## mRNA export factor GLE1 (GLE1) in Saccharomyces cerevisiae

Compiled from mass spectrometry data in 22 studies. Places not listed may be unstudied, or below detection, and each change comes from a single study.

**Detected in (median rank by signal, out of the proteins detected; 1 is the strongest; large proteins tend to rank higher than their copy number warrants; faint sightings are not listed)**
  colonies	#1500 of 2500 (1 study)
  cultured cells	#2300 of 3700 (15 studies, middle half 1900 to 2800)

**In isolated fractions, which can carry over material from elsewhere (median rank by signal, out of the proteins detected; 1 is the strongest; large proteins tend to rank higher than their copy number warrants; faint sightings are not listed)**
  cultured cells, 6,000 g pellet	#1100 of 4000 (1 study)

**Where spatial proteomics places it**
  nucleus	yeast cells

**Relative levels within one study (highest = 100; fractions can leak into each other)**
  fractions of cultured cells: 6,000 g pellet 100, 3,000 g pellet 94, 1,000 g pellet 63, 12,000 g pellet 20, down to 24,000 g pellet 9

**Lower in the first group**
  psr1 psr2 double deletion vs wild type, in Saccharomyces cerevisiae P1 strain colonies grown 4 days on GMA medium: quantified only in P1 control (n=3)
  rpn4 deletion vs wild type, both untreated, in wild-type Saccharomyces cerevisiae cells grown in SCD medium: 1.6-fold (n=4)
  nitrogen limitation (C/N 30) vs carbon limitation, in Saccharomyces cerevisiae chemostat cultures at dilution rate 0.2 per hour: 1.5-fold (n=2)
  nitrogen limitation (C/N 50) vs carbon limitation, in Saccharomyces cerevisiae chemostat cultures at dilution rate 0.2 per hour: 1.7-fold (n=2)
  nitrogen limitation (C/N 115) vs carbon limitation, in Saccharomyces cerevisiae chemostat cultures at dilution rate 0.2 per hour: 1.8-fold (n=2)
  Sam37 S194E,S199E,T201E phosphomimetic mutant vs wild type, both at 37 °C, in mitochondria isolated from Saccharomyces cerevisiae YPH499 cells: 2-fold (n=4)
  37 °C vs 23 °C in wild type, in mitochondria isolated from Saccharomyces cerevisiae YPH499 cells: 2-fold (n=4)

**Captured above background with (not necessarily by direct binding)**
  HA-PUB1 mutant N pull-down vs background control pull-down, in anti-HA pull-downs from Saccharomyces cerevisiae cell lysates: 2.4-fold (n=5)
  GFP-Sgt1 pull-down vs GFP alone, at 30 °C, in anti-GFP pull-downs from Saccharomyces cerevisiae cells expressing GFP or GFP-Sgt1: 2.6-fold (n=4)
  GFP-Sgt1 pull-down vs GFP alone, after heat shock at 42 °C for 30 min, in anti-GFP pull-downs from Saccharomyces cerevisiae cells expressing GFP or GFP-Sgt1: 4.5-fold (n=4)

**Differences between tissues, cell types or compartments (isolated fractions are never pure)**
  Elo3-isolated ER membranes vs whole cell lysate, in Saccharomyces cerevisiae cells expressing Elo3 bait grown in SCD complete medium: 1.8-fold higher (n=3)
  Rtn1-isolated ER membranes vs whole cell lysate, in Saccharomyces cerevisiae cells expressing Rtn1 bait grown in SCD complete medium: 1.8-fold higher (n=3)